# Mus musculus Cck Cholecystokinin

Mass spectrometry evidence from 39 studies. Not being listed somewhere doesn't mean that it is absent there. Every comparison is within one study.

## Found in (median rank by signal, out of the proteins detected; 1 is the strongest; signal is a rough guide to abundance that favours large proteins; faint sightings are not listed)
MIN6 cells — rank 580 of 5600 (2 studies, 370 to 790)
somatosensory cortex — rank 140 of 250 (1 study)
Paneth cells (Mus musculus with Salmonella enterica) — rank 1200 of 4600 (1 study)
hypothalamus — rank 1600 of 7100 (3 studies, 13 to 2400)
Paneth cells — rank 1300 of 4600 (1 study)
hippocampus — rank 1600 of 4000 (12 studies, middle half 1200 to 2100)
cerebral cortex — rank 2500 of 7200 (3 studies, 330 to 5300)
brain — rank 2700 of 6900 (9 studies, middle half 2100 to 3400)
intestine — rank 3100 of 7800 (2 studies, 2300 to 3900)
prefrontal cortex — rank 3100 of 5700 (2 studies, 2400 to 3800)
striatum — rank 3600 of 7200 (2 studies, 1700 to 5500)

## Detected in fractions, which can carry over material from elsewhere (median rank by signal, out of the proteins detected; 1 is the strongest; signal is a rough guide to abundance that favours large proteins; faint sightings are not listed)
brain, peptide fraction (molecular weight cut-off filtrate) — rank 42 of 630 (1 study)
hippocampus, synaptosomes — rank 650 of 5000 (1 study)
cortical neuron neurites, neurites — rank 780 of 4500 (1 study)
cortical neuron soma, soma — rank 1600 of 5800 (1 study)

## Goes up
brain of C57BL/6J mice | 4 weeks vs 1 week of age | 1.8-fold (n=9)
mini-gut organoids grown from mouse Lgr5+ intestinal stem cells in Matrigel | differentiated enterocyte-like state (Wnt inhibition with IWP-2) vs crypt-like state (Wnt stimulation with CHIR99021) | 3.5-fold (n=3)
mini-gut organoids grown in Matrigel from mouse Lgr5+ intestinal stem cells | differentiated (Wnt inhibition, IWP-2) vs crypt-like (Wnt stimulation, CHIR99021) | 3.5-fold (n=3)

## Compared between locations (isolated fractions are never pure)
Mus musculus | Lgr5-high cells vs Lgr5-low cells | 2-fold lower (n=12)

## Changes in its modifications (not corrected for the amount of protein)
S85 phosphorylation (P09240): hippocampus of adult male C57BL/6N mice | pilocarpine-induced status epilepticus vs mock treatment, both 4 h after, diazepam given to both | 1.5-fold lower (n=4)